PA14_61980 – Chromosome partitioning protein, Pseudomonas aeruginosa

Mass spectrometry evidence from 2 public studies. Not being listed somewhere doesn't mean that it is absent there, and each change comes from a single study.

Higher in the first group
* nutrient-replete growth vs 48 h nitrogen starvation [Pseudomonas aeruginosa UCBPP-PA14 cells in MOPS minimal medium]: 10-fold (n=4)

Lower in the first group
* 6 h vs 1 h of growth [Pseudomonas aeruginosa PA14 liquid cultures]: 2.1-fold (n=4)
* 10 h vs 1 h of growth [Pseudomonas aeruginosa PA14 liquid cultures]: 3.1-fold (n=4)